# UBE2L3 (Ubiquitin-conjugating enzyme E2 L3) in Homo sapiens (entries 1 to 241 of 965)

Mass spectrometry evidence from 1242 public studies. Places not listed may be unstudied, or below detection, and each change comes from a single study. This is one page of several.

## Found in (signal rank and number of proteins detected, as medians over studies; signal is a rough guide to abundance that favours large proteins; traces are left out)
OV81.2 cells  #100 of 7200 (1 study)
hESC-derived organoids  #110 of 7200 (1 study)
K562 cells  #120 of 6100 (21 studies, middle half 87 to 240)
prostate cancer organoids  #160 of 7100 (1 study)
Ishikawa cells  #160 of 6800 (1 study)
HMy2.C1R cells  #180 of 7700 (1 study)
SK-N-BE(2) cells  #180 of 7600 (1 study)
lung microvascular endothelial cells  #180 of 4600 (1 study)
skin organoid epidermis  #240 of 7100 (1 study)
lymphoma cell lines  #270 of 9100 (1 study)
colon cancer cells  #230 of 6100 (1 study)
LS174T cells  #230 of 6000 (1 study)
AML cells  #220 of 5700 (3 studies, 180 to 1500)
VCaP cells  #260 of 7100 (1 study)
endothelial colony forming cells  #300 of 8300 (1 study)
BeWo b30 cells  #210 of 4000 (1 study)
451Lu cells  #220 of 4000 (1 study)
kidney organoids  #200 of 3500 (1 study)
Huh7 xenograft tumor (Homo sapiens with Mus musculus)  #240 of 4400 (1 study)
HGEK-16 gingival keratinocytes (Homo sapiens with Aggregatibacter actinomycetemcomitans)  #210 of 3300 (1 study)
intestinal epithelial cell monolayers  #270 of 5500 (1 study)
iPSC-derived astrocytes (Homo sapiens with JC polyomavirus)  #320 of 7600 (1 study)
HGEK-16 gingival keratinocytes (Homo sapiens with Aggregatibacter aphrophilus with Aggregatibacter actinomycetemcomitans)  #210 of 3300 (1 study)
epithelial cells  #200 of 2900 (1 study)
aortic smooth muscle cells  #280 of 5300 (1 study)
SEM cells  #350 of 8100 (1 study)
lung endothelial cells  #360 of 8500 (1 study)
BT40 cells  #270 of 4600 (1 study)
kidney endothelial cells  #360 of 8500 (1 study)
COR-L24 cells  #360 of 8500 (1 study)
brain endothelial cells  #370 of 8500 (1 study)
SQ20B cells  #230 of 3200 (1 study)
HGEK-16 gingival keratinocytes (Homo sapiens with Aggregatibacter aphrophilus)  #230 of 3300 (1 study)
Flp-In T-REx 293 cells  #370 of 8300 (1 study)
H1975 cells  #220 of 3000 (1 study)
RERF-LC-KJ cells  #230 of 3300 (1 study)
synovial fibroblasts  #260 of 4100 (2 studies, 110 to 420)
HPAC cells  #270 of 4300 (2 studies, 210 to 330)
liver endothelial cells  #400 of 8400 (1 study)
cardiac endothelial cells  #400 of 8400 (1 study)
AMO-1 cells  #320 of 5300 (1 study)
blood outgrowth endothelial cells  #400 of 8300 (1 study)
HGEK-16 gingival keratinocytes  #250 of 3100 (1 study)
MV4-11 cells  #370 of 6700 (5 studies, 330 to 1100)
LGG275 astrocytoma cells  #330 of 5300 (1 study)
HMEC-1 cells  #270 of 3300 (1 study)
OVCAR-8 cells  #360 of 6000 (1 study)
placental villi (Homo sapiens with Zika virus)  #270 of 3200 (1 study)
MEG-01 cells  #410 of 7300 (2 studies, 300 to 520)
Huh-7 Lunet cells  #250 of 2700 (1 study)
placental villi  #270 of 3200 (1 study)
hepatic progenitor cells  #280 of 3400 (1 study)
IMR-90 cells  #420 of 7500 (1 study)
KM12C cells  #410 of 6800 (1 study)
iPSC-derived cardiomyocyte differentiation culture  #330 of 4400 (1 study)
mature monocyte-derived dendritic cells (Homo sapiens with human herpesvirus 2)  #310 of 3800 (1 study)
CaOV3 cells  #360 of 5000 (1 study)
telencephalic organoids  #390 of 5900 (1 study)
monocyte-derived mature dendritic cells (Homo sapiens with Human alphaherpesvirus 2)  #320 of 3900 (1 study)
ChiPS4 cells  #320 of 3900 (1 study)
Ramos cells  #380 of 5500 (4 studies, 260 to 580)
iPSC-derived myoblasts  #390 of 5700 (1 study)
type 2 skeletal muscle fibers  #220 of 1900 (1 study)
Merkel cell carcinoma xenograft tumor (Homo sapiens with Mus musculus)  #540 of 11000 (1 study)
SW1990 cells  #440 of 7000 (1 study)
CD4+ CAR-T cells  #370 of 5100 (1 study)
oral squamous cell carcinoma  #350 of 4600 (1 study)
intestinal organoid monolayers (Homo sapiens with microbial community)  #420 of 6300 (1 study)
SK-N-BE(2)-C cells  #360 of 4700 (1 study)
mature monocyte-derived dendritic cells (Homo sapiens with human herpesvirus 1)  #320 of 3800 (1 study)
platelets  #300 of 3100 (7 studies, 200 to 680)
HEK293 Flp-In cells  #490 of 8400 (1 study)
HUVEC-CS cells  #410 of 5900 (1 study)
HFF-1 cells  #420 of 6000 (2 studies, 390 to 450)
SKM-1 cells  #420 of 6000 (1 study)
trophectoderm-like cells  #510 of 8600 (1 study)
SeAx cells  #320 of 3500 (1 study)
OCI-AML2 cells  #430 of 6100 (1 study)
mobilized peripheral blood CD34+ cells  #510 of 8300 (1 study)
leukemic stem/progenitor cells  #500 of 7800 (1 study)
tumor interstitial fluid  #270 of 2200 (1 study)
H1944 cells  #290 of 2700 (1 study)
differentiated neural progenitor cells  #440 of 5900 (1 study)
OCI-AML3 cells  #440 of 6000 (1 study)
A431/CCKBR cells  #340 of 3500 (1 study)
PNT1A cells  #420 of 5300 (1 study)
HEL92.1.7 cells  #440 of 5800 (1 study)
HCC1937 cells  #370 of 4100 (1 study)
JSQ-3 cells  #330 of 3300 (1 study)
thrombus  #280 of 2300 (1 study)
monocyte-derived mature dendritic cells  #360 of 3900 (1 study)
HSC-6 cells  #330 of 3200 (1 study)
H460 cells  #400 of 4800 (2 studies, 290 to 520)
SET-2 cells  #450 of 5900 (1 study)
KG-1a cells  #450 of 6000 (1 study)
NB4 cells  #460 of 6000 (1 study)
brain organoids (Homo sapiens with Oropouche virus)  #430 of 5200 (1 study)
A2780 cells  #510 of 7300 (3 studies, 390 to 760)
aortic endothelial cells  #470 of 6100 (2 studies, 380 to 560)
hepatocyte-like cells  #340 of 3300 (1 study)
KM12SM cells  #490 of 6700 (1 study)
pluripotent stem cells  #450 of 5600 (1 study)
type 1 skeletal muscle fibers  #260 of 1900 (1 study)
MFM223 and MDA-MB-231 cells  #510 of 6900 (1 study)
cultured adipocytes  #480 of 6000 (1 study)
UT-7 cells  #470 of 5900 (1 study)
SiHa cells (Homo sapiens with Human papillomavirus type 16)  #390 of 3900 (1 study)
PLB-985 cells  #480 of 5900 (1 study)
OCI-AML5 cells  #480 of 5900 (1 study)
choroid plexus organoids  #490 of 6300 (1 study)
EOL-1 cells  #480 of 5900 (1 study)
HFF-1 cells (Homo sapiens with Monkeypox virus)  #340 of 3000 (1 study)
HD-MB03 cells  #410 of 4300 (2 studies, 380 to 450)
HEK293T cells  #470 of 5500 (35 studies, middle half 310 to 730)
MM.1S cells  #460 of 5400 (5 studies, 230 to 880)
HCA2 fibroblasts  #280 of 2000 (1 study)
SD-1 cells  #480 of 5700 (1 study)
RS4;11 cells  #490 of 5800 (1 study)
MOLM-13 cells  #560 of 7600 (2 studies, 470 to 650)
HEL cells  #480 of 5500 (1 study)
granulosa cells  #470 of 5200 (2 studies, 440 to 500)
A375R cells  #490 of 5600 (1 study)
SK-MEL-239 cells  #450 of 4700 (1 study)
LM3 cells  #480 of 5300 (1 study)
iPSC-derived neural stem cells (Homo sapiens with Dengue virus)  #260 of 1500 (1 study)
AC16 cells  #530 of 6500 (2 studies, 500 to 560)
cholangiocytes  #580 of 7500 (1 study)
Jurkat cells  #530 of 6200 (15 studies, middle half 390 to 680)
PL-21 cells  #510 of 5700 (1 study)
cytotrophoblast progenitor cells  #370 of 2900 (1 study)
MIA PaCa-2 cells  #490 of 5200 (11 studies, middle half 340 to 980)
mature monocyte-derived dendritic cells  #420 of 3800 (1 study)
RC-K8 cells  #600 of 7800 (1 study)
MDA-MB-415 cells  #440 of 4000 (1 study)
HUVEC  #540 of 6300 (6 studies, 350 to 770)
mesenchymal stem cells  #550 of 6300 (3 studies, 530 to 630)
ME-1 cells  #530 of 5800 (1 study)
colon submucosa/wall  #380 of 3000 (1 study)
HT-29 cells  #630 of 8300 (4 studies, 340 to 2200)
carotid artery  #320 of 2200 (1 study)
HEK293 cells  #540 of 6000 (39 studies, middle half 440 to 1100)
iPSC-derived neural stem cells  #270 of 1500 (1 study)
iPSC-derived cardiomyocytes  #480 of 4700 (6 studies, 300 to 820)
OVCAR-3 cells  #650 of 8700 (2 studies, 280 to 1000)
coronary artery endothelial cells  #440 of 3900 (4 studies, 340 to 660)
SNU-387 cells  #560 of 6300 (2 studies, 440 to 680)
KG-1 cells  #550 of 6000 (1 study)
Panc 10.05 cells  #520 of 5500 (1 study)
BJ-5ta cells  #570 of 6400 (1 study)
double-positive cells  #540 of 5800 (1 study)
brain microvascular endothelial cells  #490 of 4900 (5 studies, 450 to 740)
HT-1080 cells  #580 of 6600 (4 studies, 560 to 1300)
tonsil  #430 of 3600 (2 studies, 360 to 500)
143B cells  #480 of 4500 (1 study)
A673 cells  #550 of 5900 (2 studies, 110 to 980)
monocyte-derived mature dendritic cells (Homo sapiens with Human alphaherpesvirus 1)  #450 of 3900 (1 study)
infected red blood cells (Plasmodium falciparum with Homo sapiens)  #320 of 1900 (1 study)
dental pulp stem cells  #480 of 4400 (1 study)
A431 cells  #480 of 4400 (3 studies, 390 to 1300)
SaOS-2 cells  #610 of 7000 (1 study)
H1299 cells  #630 of 7300 (3 studies, 480 to 760)
ML-2 cells  #560 of 5800 (1 study)
cerebral cortex  #580 of 6100 (2 studies, 520 to 640)
Tig120 fibroblasts  #440 of 3500 (1 study)
C-28/I2 cells  #460 of 3800 (1 study)
lentoid bodies  #700 of 8700 (1 study)
vertebra  #570 of 5700 (1 study)
head and neck squamous cell carcinoma tumor  #720 of 9200 (1 study)
MCF7-TR cells  #420 of 3100 (1 study)
SW620 cells  #610 of 6500 (5 studies, 420 to 1700)
EBC-1 cells  #540 of 5000 (2 studies, 320 to 750)
LN-229 cells  #410 of 2900 (1 study)
U2OS cells  #610 of 6500 (14 studies, middle half 470 to 890)
U-87 MG cells  #660 of 7400 (3 studies, 580 to 1700)
LUHMES cells  #530 of 4700 (2 studies, 340 to 710)
H441 cells  #670 of 7600 (3 studies, 500 to 1600)
stem cell-derived islets  #530 of 4700 (1 study)
Expi293F cells  #450 of 3400 (1 study)
DAOY cells  #600 of 5900 (2 studies, 580 to 610)
red blood cells  #170 of 490 (5 studies, 87 to 310)
BE(2)-C cells  #580 of 5400 (2 studies, 570 to 580)
T cells  #460 of 3500 (6 studies, 310 to 880)
MM6 cells  #600 of 5900 (1 study)
HL-60 cells  #570 of 5300 (3 studies, 290 to 670)
iPSC-derived neural stem cells (Homo sapiens with Zika virus)  #300 of 1500 (1 study)
iPSC-derived midbrain progenitor cells  #640 of 6700 (1 study)
Huh7 cells (Homo sapiens with Poliovirus)  #330 of 1800 (1 study)
naive T cells  #580 of 5400 (1 study)
HepG2 cells  #660 of 7000 (16 studies, middle half 400 to 1500)
perirhinal cortex  #560 of 4900 (1 study)
dermal microvascular endothelial cells  #650 of 6700 (2 studies, 620 to 680)
SK-HEP-1 cells  #480 of 3600 (1 study)
SIG-M5 cells  #620 of 5800 (1 study)
regulatory T cells  #450 of 3100 (1 study)
bone marrow plasma cells  #510 of 3900 (1 study)
OV231 cells  #690 of 7200 (1 study)
iPSC-derived endothelial cells  #670 of 6700 (1 study)
meibomian gland carcinoma cells  #500 of 3800 (1 study)
iPSC-derived midbrain dopaminergic neurons  #680 of 6800 (2 studies, 490 to 860)
low-grade serous ovarian carcinoma cell lines  #610 of 5500 (1 study)
THP-1 cells  #580 of 4800 (15 studies, middle half 530 to 800)
neural progenitor cells  #630 of 5700 (5 studies, 270 to 2300)
MCF10A cells  #640 of 6000 (8 studies, middle half 550 to 830)
myotubes  #490 of 3500 (2 studies, 410 to 580)
liver microtissues  #300 of 1300 (1 study)
Mono-Mac-6 cells  #650 of 6000 (1 study)
prostate tumor xenograft  #320 of 1500 (1 study)
colorectal cancer organoids  #570 of 4600 (4 studies, 140 to 2200)
WM-266-4 cells  #420 of 2500 (1 study)
HPNE cells  #590 of 4900 (1 study)
RCC4 cells  #670 of 6300 (1 study)
tear fluid  #440 of 2700 (6 studies, 270 to 830)
DU145 cells  #670 of 6200 (2 studies, 610 to 730)
neurons  #650 of 5800 (1 study)
Panc-1 cells  #700 of 6600 (5 studies, 450 to 2000)
NCI-H2030 cells  #650 of 5600 (2 studies, 580 to 720)
U937 cells  #660 of 5800 (5 studies, 370 to 3500)
chronic lymphocytic leukemia cells  #540 of 3800 (3 studies, 530 to 840)
RPE-1 cells  #360 of 1800 (2 studies, 290 to 440)
22Rv1 cells  #620 of 5100 (6 studies, 390 to 900)
SCC61 cells  #500 of 3300 (1 study)
memory T cells  #650 of 5500 (1 study)
epidermis of skin equivalent  #530 of 3700 (1 study)
entorhinal cortex  #620 of 4800 (1 study)
blood platelets  #450 of 2600 (4 studies, 300 to 900)
CD4+ T cells  #640 of 5200 (4 studies, 370 to 2700)
LPS141 cells  #730 of 6600 (1 study)
fibroblasts (Homo sapiens with human cytomegalovirus)  #730 of 6600 (1 study)
soleus muscle  #620 of 4700 (2 studies, 490 to 740)
internal thoracic artery endothelial cells  #490 of 3000 (1 study)
cardiac fibroblasts  #510 of 3200 (2 studies, 410 to 610)
HMC3 cells  #810 of 8100 (2 studies, 620 to 1000)
HAP1 cells  #760 of 7100 (6 studies, 300 to 1500)
seminal plasma  #250 of 780 (1 study)
SH-SY5Y cells  #760 of 7100 (13 studies, middle half 450 to 1000)
MDA-MB-436 cells  #370 of 1600 (1 study)
Caco-2 cells  #630 of 4900 (6 studies, 500 to 1400)
myoblasts (Homo sapiens with Zika virus)  #520 of 3300 (1 study)
HepAD38 cells  #600 of 4400 (1 study)
HCT116 cells  #670 of 5400 (23 studies, middle half 520 to 1100)
umbilical vein endothelial cells  #580 of 4100 (6 studies, 330 to 890)